protein disulfide-isomerase (VIT_12s0059g01560) in Vitis vinifera

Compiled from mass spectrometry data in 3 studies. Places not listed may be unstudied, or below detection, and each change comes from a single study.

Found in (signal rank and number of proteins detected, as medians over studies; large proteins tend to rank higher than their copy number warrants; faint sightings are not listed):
• leaf petiole (Vitis vinifera with Grapevine red blotch virus); no. 420 of 4000 (1 study)
• leaf petiole; no. 520 of 3900 (1 study)
• berry skin; no. 400 of 1000 (1 study)
• berry skin (Vitis vinifera with Vitis labrusca); no. 380 of 820 (1 study)
• berry skin (Vitis vinifera with Vitis berlandieri with Vitis riparia); no. 490 of 1000 (1 study)
• young leaf (Vitis vinifera with Grapevine red blotch virus); no. 820 of 2400 (1 study)
• berry mesocarp; no. 640 of 1400 (1 study)
• leaf; no. 960 of 2900 (1 study)
• young leaf; no. 930 of 2400 (1 study)
• leaf (Vitis vinifera with Grapevine red blotch virus); no. 1600 of 3000 (1 study)

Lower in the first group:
• berry mesocarp of Niagara Rosada grapevine; veraison vs pre-veraison: 1.6x (n=3)